## RPL39 – Uncharacterized protein, Sus scrofa

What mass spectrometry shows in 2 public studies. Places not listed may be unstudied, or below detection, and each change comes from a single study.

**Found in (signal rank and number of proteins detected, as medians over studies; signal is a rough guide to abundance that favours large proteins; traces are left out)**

lung; rank 240 of 920 (1 study)
cecum; rank 520 of 3500 (1 study)
duodenum; rank 1000 of 3500 (1 study)
proximal colon; rank 1200 of 3500 (1 study)